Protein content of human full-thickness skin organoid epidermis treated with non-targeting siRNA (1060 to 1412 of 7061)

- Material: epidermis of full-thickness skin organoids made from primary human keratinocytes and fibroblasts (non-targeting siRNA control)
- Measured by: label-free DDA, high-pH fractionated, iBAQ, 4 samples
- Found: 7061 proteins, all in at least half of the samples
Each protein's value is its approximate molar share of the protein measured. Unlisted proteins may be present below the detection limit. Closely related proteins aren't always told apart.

DHRS9 (Dehydrogenase/reductase SDR family member 9): 62 ppm; PDCD10 (Programmed cell death protein 10): 61 ppm; BZW1 (eIF5-mimic protein 2): 61 ppm; KRT80 (Keratin, type II cytoskeletal 80): 61 ppm; ITGB1 (Integrin beta-1): 61 ppm; MYL1/MYL3 (Myosin light chain 1/3, skeletal muscle isoform): 61 ppm; PFDN1 (Prefoldin subunit 1): 61 ppm; GSDMA (Gasdermin-A): 61 ppm; EIF4EBP1 (Eukaryotic translation initiation factor 4E-binding protein 1): 61 ppm; GMFB (Glia maturation factor beta): 60 ppm; COPG1 (Coatomer subunit gamma-1): 60 ppm; TLN1 (Talin-1): 60 ppm; ILVBL (2-hydroxyacyl-CoA lyase 2): 60 ppm; EIF4G1 (Eukaryotic translation initiation factor 4 gamma 1): 60 ppm; HSBP1 (Heat shock factor-binding protein 1): 60 ppm; DRG1 (Developmentally-regulated GTP-binding protein 1): 60 ppm; DHX9 (ATP-dependent RNA helicase A): 60 ppm; NDUFV1 (NADH dehydrogenase [ubiquinone] flavoprotein 1, mitochondrial): 60 ppm; PEF1 (Peflin): 60 ppm; UFC1 (Ubiquitin-fold modifier-conjugating enzyme 1): 59 ppm; HYOU1 (Hypoxia up-regulated protein 1): 59 ppm.
ITPA (Inosine triphosphate pyrophosphatase): 59 ppm; ETF1 (Eukaryotic peptide chain release factor subunit 1): 59 ppm; BAG3 (BAG family molecular chaperone regulator 3): 59 ppm; MOB1A (MOB kinase activator 1A): 59 ppm; TXNDC12 (Thioredoxin domain-containing protein 12): 59 ppm; VSNL1 (Visinin-like protein 1): 59 ppm; MRPL13 (Large ribosomal subunit protein uL13m): 59 ppm; LONP1 (Lon protease homolog, mitochondrial): 58 ppm; F11R (Junctional adhesion molecule A): 58 ppm; TRAPPC3 (Trafficking protein particle complex subunit 3): 58 ppm; NOP56 (Nucleolar protein 56): 58 ppm; MYOF (Myoferlin): 58 ppm; PRDX4 (Peroxiredoxin-4): 58 ppm; IDH3G (Isocitrate dehydrogenase [NAD] subunit gamma, mitochondrial): 58 ppm; YARS1 (Tyrosine--tRNA ligase, cytoplasmic): 58 ppm; EIF3L (Eukaryotic translation initiation factor 3 subunit L): 58 ppm; NSF (Vesicle-fusing ATPase): 58 ppm; UFD1 (Ubiquitin recognition factor in ER-associated degradation protein 1): 58 ppm; IARS2 (Isoleucine--tRNA ligase, mitochondrial): 58 ppm; CCDC6 (Coiled-coil domain-containing protein 6): 57 ppm; CHMP2A (Charged multivesicular body protein 2a): 57 ppm.
ALAD (Delta-aminolevulinic acid dehydratase): 57 ppm; VARS1 (Valine--tRNA ligase): 57 ppm; C19orf25 (UPF0449 protein C19orf25): 57 ppm, found in 3 of 4; CLIP1 (CAP-Gly domain-containing linker protein 1): 57 ppm; UBA6 (Ubiquitin-like modifier-activating enzyme 6): 57 ppm; LAMTOR2 (Ragulator complex protein LAMTOR2): 57 ppm; LMAN2 (Vesicular integral-membrane protein VIP36): 57 ppm; AP2S1 (AP-2 complex subunit sigma): 57 ppm; MYDGF (Myeloid-derived growth factor): 57 ppm; DHX15 (ATP-dependent RNA helicase DHX15): 57 ppm; NHP2 (H/ACA ribonucleoprotein complex subunit 2): 57 ppm; HNRNPH3 (Heterogeneous nuclear ribonucleoprotein H3): 57 ppm; AK3 (GTP:AMP phosphotransferase AK3, mitochondrial): 56 ppm; KLK8 (Kallikrein-8): 56 ppm; GSKIP (GSK3B-interacting protein): 56 ppm; RANGAP1 (Ran GTPase-activating protein 1): 56 ppm; ITGA6 (Integrin alpha-6): 56 ppm; VBP1 (Prefoldin subunit 3): 56 ppm; SEPTIN9 (Septin-9): 56 ppm; RAB3D (Ras-related protein Rab-3D): 56 ppm; NDUFS8 (NADH dehydrogenase [ubiquinone] iron-sulfur protein 8, mitochondrial): 56 ppm.
COPB2 (Coatomer subunit beta'): 56 ppm; SYNGR2 (Synaptogyrin-2): 56 ppm; GRPEL1 (GrpE protein homolog 1, mitochondrial): 56 ppm; TST (Thiosulfate sulfurtransferase): 56 ppm; FAM114A1 (Protein NOXP20): 56 ppm; PRPF19 (Pre-mRNA-processing factor 19): 56 ppm; LMAN1 (Protein ERGIC-53): 56 ppm; EIF3H (Eukaryotic translation initiation factor 3 subunit H): 56 ppm; PCNA (Proliferating cell nuclear antigen): 56 ppm; RTCA (RNA 3'-terminal phosphate cyclase): 56 ppm; EML2 (Echinoderm microtubule-associated protein-like 2): 56 ppm; Fkbp2 (Peptidyl-prolyl cis-trans isomerase FKBP2): 56 ppm; PURB (Transcriptional regulator protein Pur-beta): 55 ppm; FAHD1 (Oxaloacetate tautomerase FAHD1, mitochondrial): 55 ppm; PLP2 (Proteolipid protein 2): 55 ppm; PITPNA (Phosphatidylinositol transfer protein alpha isoform): 55 ppm; TIGAR (Fructose-2,6-bisphosphatase TIGAR): 55 ppm; KRT23 (Keratin, type I cytoskeletal 23): 55 ppm; ADRM1 (Proteasomal ubiquitin receptor ADRM1): 55 ppm; CHMP4B (Charged multivesicular body protein 4b): 55 ppm; KHDRBS1 (KH domain-containing, RNA-binding, signal transduction-associated protein 1): 55 ppm.
EIF3J (Eukaryotic translation initiation factor 3 subunit J): 55 ppm; NIPSNAP1 (Protein NipSnap homolog 1): 54 ppm; GATD1 (Glutamine amidotransferase-like class 1 domain-containing protein 1): 54 ppm; IER3IP1 (Immediate early response 3-interacting protein 1): 54 ppm; TMA7 (Translation machinery-associated protein 7): 54 ppm, found in 3 of 4; MPDU1 (Mannose-P-dolichol utilization defect 1 protein): 54 ppm; ENDOD1 (Endonuclease domain-containing 1 protein): 54 ppm; NDUFB8 (NADH dehydrogenase [ubiquinone] 1 beta subcomplex subunit 8, mitochondrial): 54 ppm; EPS8L1 (Epidermal growth factor receptor kinase substrate 8-like protein 1): 54 ppm; SPR (Sepiapterin reductase): 54 ppm; OGDH (2-oxoglutarate dehydrogenase complex component E1): 54 ppm; JPT2 (Jupiter microtubule associated homolog 2): 54 ppm; DLAT (Dihydrolipoyllysine-residue acetyltransferase component of pyruvate dehydrogenase complex, mitochondrial): 54 ppm; HP1BP3 (Heterochromatin protein 1-binding protein 3): 54 ppm; PTK6 (Protein-tyrosine kinase 6): 54 ppm; HSPH1 (Heat shock protein 105 kDa): 54 ppm; C1orf50 (Uncharacterized protein C1orf50): 54 ppm; IMUP (Immortalization up-regulated protein): 54 ppm; LMNB1 (Lamin-B1): 54 ppm; MAPK3 (Mitogen-activated protein kinase 3): 53 ppm; PDHA1 (Pyruvate dehydrogenase E1 component subunit alpha, somatic form, mitochondrial): 53 ppm.
HINT3 (Adenosine 5'-monophosphoramidase HINT3): 53 ppm; GJB2 (Gap junction beta-2 protein): 53 ppm; CLPP (ATP-dependent Clp protease proteolytic subunit, mitochondrial): 53 ppm; HSPB8 (Heat shock protein beta-8): 53 ppm; NDUFB9 (NADH dehydrogenase [ubiquinone] 1 beta subcomplex subunit 9): 53 ppm; ISOC1 (Isochorismatase domain-containing protein 1): 53 ppm; TIMM9 (Mitochondrial import inner membrane translocase subunit Tim9): 53 ppm; STOM (Stomatin): 53 ppm; TOMM40 (Mitochondrial import receptor subunit TOM40 homolog): 53 ppm; ERLIN2 (Erlin-2): 52 ppm; ACAD9 (Complex I assembly factor ACAD9, mitochondrial): 52 ppm; SERPINB8 (Serpin B8): 52 ppm; SH3BGRL2 (SH3 domain-binding glutamic acid-rich-like protein 2): 52 ppm; KTN1 (Kinectin): 52 ppm; GPRC5A (Retinoic acid-induced protein 3): 52 ppm; STOML2 (Stomatin-like protein 2, mitochondrial): 52 ppm; CD14 (Monocyte differentiation antigen CD14): 52 ppm; ATP6V0D1 (V-type proton ATPase subunit d 1): 52 ppm; CHMP1B (Charged multivesicular body protein 1b): 52 ppm; ARF4 (ADP-ribosylation factor 4): 52 ppm; JPT1 (Jupiter microtubule associated homolog 1): 52 ppm.
FAM25G/FAM25C/FAM25A (Protein FAM25G): 52 ppm, found in 3 of 4; ATP1B1 (Sodium/potassium-transporting ATPase subunit beta-1): 52 ppm; LIMA1 (LIM domain and actin-binding protein 1): 52 ppm; MARS1 (Methionine--tRNA ligase, cytoplasmic): 52 ppm; ABI1 (Abl interactor 1): 51 ppm; XPO1 (Exportin-1): 51 ppm; LAMP2 (Lysosome-associated membrane glycoprotein 2): 51 ppm; UGGT1 (UDP-glucose:glycoprotein glucosyltransferase 1): 51 ppm; CD81 (CD81 antigen): 51 ppm; SKP1 (S-phase kinase-associated protein 1): 51 ppm; CDV3 (Protein CDV3 homolog): 51 ppm; SNX1 (Sorting nexin-1): 51 ppm; MYO6 (Unconventional myosin-VI): 51 ppm; STK24 (Serine/threonine-protein kinase 24): 51 ppm; Grb2 (Growth factor receptor-bound protein 2): 51 ppm; CHMP1A (Charged multivesicular body protein 1a): 50 ppm; EMD (Emerin): 50 ppm; TIPRL (TIP41-like protein): 50 ppm; NDUFA2 (NADH dehydrogenase [ubiquinone] 1 alpha subcomplex subunit 2): 50 ppm; SNRPF (Small nuclear ribonucleoprotein F): 50 ppm; SDHA (Succinate dehydrogenase [ubiquinone] flavoprotein subunit, mitochondrial): 50 ppm.
KLK13 (Kallikrein-13): 50 ppm; PGM1 (Phosphoglucomutase-1): 50 ppm; PIN1 (Peptidyl-prolyl cis-trans isomerase NIMA-interacting 1): 50 ppm; ATG3 (Ubiquitin-like-conjugating enzyme ATG3): 50 ppm; PAFAH1B1 (Platelet-activating factor acetylhydrolase IB subunit beta): 50 ppm; AP3B1 (AP-3 complex subunit beta-1): 50 ppm; DDRGK1 (DDRGK domain-containing protein 1): 50 ppm; AHNAK2 (Protein AHNAK2): 50 ppm; ARG1 (Arginase-1): 50 ppm; CNP (2',3'-cyclic-nucleotide 3'-phosphodiesterase): 49 ppm; FAM83H (Protein FAM83H): 49 ppm; UPF1 (Regulator of nonsense transcripts 1): 49 ppm; PPME1 (Protein phosphatase methylesterase 1): 49 ppm; CAB39 (Calcium-binding protein 39): 49 ppm; LRATD1 (Protein LRATD1): 49 ppm; Csnk2a1 (Casein kinase II subunit alpha): 49 ppm; ARL6IP1 (ADP-ribosylation factor-like protein 6-interacting protein 1): 49 ppm; SFXN3 (Sideroflexin-3): 49 ppm; RALY (RNA-binding protein Raly): 49 ppm; MRPL50 (Large ribosomal subunit protein mL50): 49 ppm; MVB12A (Multivesicular body subunit 12A): 49 ppm.
DUOXA1 (Dual oxidase maturation factor 1): 49 ppm; KPNA3 (Importin subunit alpha-4): 49 ppm; EHD4 (EH domain-containing protein 4): 49 ppm; SGTA (Small glutamine-rich tetratricopeptide repeat-containing protein alpha): 49 ppm; LAMTOR4 (Ragulator complex protein LAMTOR4): 49 ppm; SLURP1 (Secreted Ly-6/uPAR-related protein 1): 48 ppm; RO60 (RNA-binding protein RO60): 48 ppm; ALDH4A1 (Delta-1-pyrroline-5-carboxylate dehydrogenase, mitochondrial): 48 ppm; DUSP3 (Dual specificity protein phosphatase 3): 48 ppm; SCAMP2 (Secretory carrier-associated membrane protein 2): 48 ppm; IMPA2 (Inositol monophosphatase 2): 48 ppm; EDF1 (Endothelial differentiation-related factor 1): 48 ppm; TNPO1 (Transportin-1): 48 ppm; SLC27A4 (Long-chain fatty acid transport protein 4): 48 ppm; SLC25A13 (Electrogenic aspartate/glutamate antiporter SLC25A13, mitochondrial): 48 ppm; PRPF31 (U4/U6 small nuclear ribonucleoprotein Prp31): 48 ppm; CSE1L (Exportin-2): 48 ppm; HNRNPUL2 (Heterogeneous nuclear ribonucleoprotein U-like protein 2): 48 ppm; PMEL (Melanocyte protein PMEL): 48 ppm, found in 3 of 4; RAP2B (Ras-related protein Rap-2b): 48 ppm; ARL3 (ADP-ribosylation factor-like protein 3): 48 ppm.
PFN2 (Profilin-2): 48 ppm; LSM4 (U6 snRNA-associated Sm-like protein LSm4): 48 ppm; MVD (Diphosphomevalonate decarboxylase): 48 ppm; GPX2 (Glutathione peroxidase 2): 47 ppm; CEACAM5 (Cell adhesion molecule CEACAM5): 47 ppm; ADK (Adenosine kinase): 47 ppm; AKR7A2 (Aflatoxin B1 aldehyde reductase member 2): 47 ppm; AP2A1 (AP-2 complex subunit alpha-1): 47 ppm; SCOC (Short coiled-coil protein): 47 ppm; GCSH (Glycine cleavage system H protein, mitochondrial): 47 ppm; PEPD (Xaa-Pro dipeptidase): 47 ppm; TGFBI (Transforming growth factor-beta-induced protein ig-h3): 47 ppm; AP1M2 (AP-1 complex subunit mu-2): 47 ppm; SAMM50 (Sorting and assembly machinery component 50 homolog): 47 ppm; HMGCL (Hydroxymethylglutaryl-CoA lyase, mitochondrial): 47 ppm; DYNC1I2 (Cytoplasmic dynein 1 intermediate chain 2): 47 ppm; LSM8 (U6 snRNA-associated Sm-like protein LSm8): 46 ppm; SERPINB7 (Serpin B7): 46 ppm; TUBA1C (Tubulin alpha-1C chain): 46 ppm; KGD4 (Alpha-ketoglutarate dehydrogenase component 4): 46 ppm; ERGIC1 (Endoplasmic reticulum-Golgi intermediate compartment protein 1): 46 ppm.
DPP3 (Dipeptidyl peptidase 3): 46 ppm; TMT1A (Thiol S-methyltransferase TMT1A): 46 ppm; SDHB (Succinate dehydrogenase [ubiquinone] iron-sulfur subunit, mitochondrial): 46 ppm; NOP58 (Nucleolar protein 58): 46 ppm; SFXN1 (Sideroflexin-1): 45 ppm; IMMT (MICOS complex subunit MIC60): 45 ppm; GDI1 (Rab GDP dissociation inhibitor alpha): 45 ppm; HSPA2 (Heat shock-related 70 kDa protein 2): 45 ppm; ATP6V0A1 (V-type proton ATPase 116 kDa subunit a 1): 45 ppm; KPNA6 (Importin subunit alpha-7): 45 ppm; RBP1 (Retinol-binding protein 1): 45 ppm; CPOX (Oxygen-dependent coproporphyrinogen-III oxidase, mitochondrial): 45 ppm; DSC1 (Desmocollin-1): 45 ppm; ADSL (Adenylosuccinate lyase): 45 ppm; CD36 (Platelet glycoprotein 4): 45 ppm; TMEM45A (Transmembrane protein 45A): 45 ppm; DDI2 (Protein DDI1 homolog 2): 45 ppm; CCAR2 (Cell cycle and apoptosis regulator protein 2): 44 ppm; PRMT1 (Protein arginine N-methyltransferase 1): 44 ppm; GPX1 (Glutathione peroxidase 1): 44 ppm; TSG101 (Tumor susceptibility gene 101 protein): 44 ppm.
PGRMC1 (Membrane-associated progesterone receptor component 1): 44 ppm; CTPS1 (CTP synthase 1): 44 ppm; NOL3 (Nucleolar protein 3): 44 ppm; MESD (LRP chaperone MESD): 44 ppm; BROX (BRO1 domain-containing protein BROX): 44 ppm; UCHL5 (Ubiquitin carboxyl-terminal hydrolase isozyme L5): 44 ppm; CKB (Creatine kinase B-type): 44 ppm; UBE2G2 (Ubiquitin-conjugating enzyme E2 G2): 43 ppm; BCCIP (BRCA2 and CDKN1A-interacting protein): 43 ppm; MICOS10 (MICOS complex subunit MIC10): 43 ppm, found in 2 of 4; COPS2 (COP9 signalosome complex subunit 2): 43 ppm; TRMT112 (Multifunctional methyltransferase subunit TRM112-like protein): 43 ppm; TRA2B (Transformer-2 protein homolog beta): 43 ppm; LIN7C (Protein lin-7 homolog C): 43 ppm; ITGAV (Integrin alpha-V): 43 ppm; ALYREF (THO complex subunit 4): 42 ppm; HIBCH (3-hydroxyisobutyryl-CoA hydrolase, mitochondrial): 42 ppm; ATAD3A (ATPase family AAA domain-containing protein 3A): 42 ppm; DCTN1 (Dynactin subunit 1): 42 ppm; BPNT1 (3'(2'),5'-bisphosphate nucleotidase 1): 42 ppm; UBAP2L (Ubiquitin-associated protein 2-like): 42 ppm.
SPINK7 (Serine protease inhibitor Kazal-type 7): 42 ppm, found in 3 of 4; RPL39 (Large ribosomal subunit protein eL39): 42 ppm, found in 3 of 4; PTGES2 (Prostaglandin E synthase 2): 42 ppm; PRKDC (DNA-dependent protein kinase catalytic subunit): 42 ppm; NDUFA8 (NADH dehydrogenase [ubiquinone] 1 alpha subcomplex subunit 8): 42 ppm; HDHD3 (Haloacid dehalogenase-like hydrolase domain-containing protein 3): 42 ppm; GORASP2 (Golgi reassembly-stacking protein 2): 42 ppm; HDHD2 (Haloacid dehalogenase-like hydrolase domain-containing protein 2): 42 ppm; Rhoc (Rho-related GTP-binding protein RhoC): 42 ppm; UBE2L6 (Ubiquitin/ISG15-conjugating enzyme E2 L6): 42 ppm; NAA15 (N-alpha-acetyltransferase 15, NatA auxiliary subunit): 42 ppm; ECI1 (Enoyl-CoA delta isomerase 1, mitochondrial): 42 ppm; NDUFA12 (NADH dehydrogenase [ubiquinone] 1 alpha subcomplex subunit 12): 41 ppm; LSM6 (U6 snRNA-associated Sm-like protein LSm6): 41 ppm; NMT1 (Glycylpeptide N-tetradecanoyltransferase 1): 41 ppm; NDUFS2 (NADH dehydrogenase [ubiquinone] iron-sulfur protein 2, mitochondrial): 41 ppm; FLII (Protein flightless-1 homolog): 41 ppm; MAP2K1 (Dual specificity mitogen-activated protein kinase kinase 1): 41 ppm; TMX1 (Thioredoxin-related transmembrane protein 1): 41 ppm; LCMT1 (Leucine carboxyl methyltransferase 1): 41 ppm; RPS27L (Ribosomal protein eS27-like): 41 ppm.
MVK (Mevalonate kinase): 41 ppm; ELAVL1 (ELAV-like protein 1): 41 ppm; SUCLA2 (Succinate--CoA ligase [ADP-forming] subunit beta, mitochondrial): 41 ppm; PPP3CA (Protein phosphatase 3 catalytic subunit alpha): 41 ppm; PSMD8 (26S proteasome non-ATPase regulatory subunit 8): 41 ppm; HTATIP2 (Protein HTATIP2): 41 ppm; GNPDA1 (Glucosamine-6-phosphate deaminase 1): 41 ppm; H2AZ2/H2AZ1 (Histone H2A.V): 41 ppm, found in 3 of 4; SRP54 (Signal recognition particle subunit SRP54): 41 ppm; PC (Pyruvate carboxylase, mitochondrial): 41 ppm; CAPRIN1 (Caprin-1): 41 ppm; OCIAD1 (OCIA domain-containing protein 1): 41 ppm; COTL1 (Coactosin-like protein): 41 ppm; CST6 (Cystatin-M): 41 ppm, found in 3 of 4; GSDMC (Gasdermin-C): 41 ppm; MYD88 (Myeloid differentiation primary response protein MyD88): 40 ppm; U2AF2 (Splicing factor U2AF 65 kDa subunit): 40 ppm; ECM1 (Extracellular matrix protein 1): 40 ppm; DEFB4A (Defensin beta 4A): 40 ppm, found in 3 of 4; RAB27B (Ras-related protein Rab-27B): 40 ppm; CSK (Tyrosine-protein kinase CSK): 40 ppm.
SARG (Specifically androgen-regulated gene protein): 40 ppm; KLK11 (Kallikrein-11): 40 ppm; COA3 (Cytochrome c oxidase assembly factor 3 homolog, mitochondrial): 40 ppm; STEAP4 (Metalloreductase STEAP4): 40 ppm; DKC1 (H/ACA ribonucleoprotein complex subunit DKC1): 40 ppm; ATP6V1F (V-type proton ATPase subunit F): 40 ppm; TMEM40 (Transmembrane protein 40): 40 ppm; CUL3 (Cullin-3): 40 ppm; HAL (Histidine ammonia-lyase): 40 ppm; KLC3 (Kinesin light chain 3): 40 ppm; SLIRP (SRA stem-loop-interacting RNA-binding protein, mitochondrial): 39 ppm; FLOT2 (Flotillin-2): 39 ppm; ARHGDIB (Rho GDP-dissociation inhibitor 2): 39 ppm; ACOT11 (Acyl-coenzyme A thioesterase 11): 39 ppm; SARNP (SAP domain-containing ribonucleoprotein): 39 ppm; CBX3 (Chromobox protein homolog 3): 39 ppm; IDH3B (Isocitrate dehydrogenase [NAD] subunit beta, mitochondrial): 39 ppm; ACOX3 (Peroxisomal acyl-coenzyme A oxidase 3): 39 ppm; SEC31A (Protein transport protein Sec31A): 39 ppm; PRPS2 (Ribose-phosphate pyrophosphokinase 2): 39 ppm; PMM2 (Phosphomannomutase 2): 39 ppm.
UQCR10 (Cytochrome b-c1 complex subunit 9): 39 ppm; CASP3 (Caspase-3): 39 ppm; GSR (Glutathione reductase, mitochondrial): 39 ppm; XPNPEP1 (Xaa-Pro aminopeptidase 1): 39 ppm; DENR (Density-regulated protein): 39 ppm; CARM1 (Histone-arginine methyltransferase CARM1): 39 ppm; NEBL (Nebulette): 39 ppm; NUDT21 (Cleavage and polyadenylation specificity factor subunit 5): 39 ppm; RIDA (2-iminobutanoate/2-iminopropanoate deaminase): 39 ppm; MTX2 (Metaxin-2): 39 ppm; CNN3 (Calponin-3): 39 ppm; UNC45A (Protein unc-45 homolog A): 39 ppm; PSMD9 (26S proteasome non-ATPase regulatory subunit 9): 39 ppm; IPO5 (Importin-5): 38 ppm; RNASE7 (Ribonuclease 7): 38 ppm; SRP68 (Signal recognition particle subunit SRP68): 38 ppm; TES (Testin): 38 ppm; ECHDC1 (Ethylmalonyl-CoA decarboxylase): 38 ppm; SRPRB (Signal recognition particle receptor subunit beta): 38 ppm; SLC25A12 (Electrogenic aspartate/glutamate antiporter SLC25A12, mitochondrial): 38 ppm; DPYSL2 (Dihydropyrimidinase-related protein 2): 38 ppm.
PCYT1A (Choline-phosphate cytidylyltransferase A): 38 ppm; S100A13 (Protein S100-A13): 38 ppm; CHMP3 (Charged multivesicular body protein 3): 38 ppm; RBM39 (RNA-binding protein 39): 38 ppm; ESYT1 (Extended synaptotagmin-1): 38 ppm; C11orf54 (Ester hydrolase C11orf54): 38 ppm; POLDIP2 (Polymerase delta-interacting protein 2): 38 ppm; DNPEP (Aspartyl aminopeptidase): 38 ppm; DNAJB11 (DnaJ homolog subfamily B member 11): 38 ppm; DYNLL2 (Dynein light chain 2, cytoplasmic): 38 ppm; STXBP2 (Syntaxin-binding protein 2): 37 ppm; PDLIM5 (PDZ and LIM domain protein 5): 37 ppm; SPTLC1 (Serine palmitoyltransferase 1): 37 ppm; DR1 (Protein Dr1): 37 ppm; GBA1 (Lysosomal acid glucosylceramidase): 37 ppm; RPRD1B (Regulation of nuclear pre-mRNA domain-containing protein 1B): 37 ppm; FUBP1 (Far upstream element-binding protein 1): 37 ppm.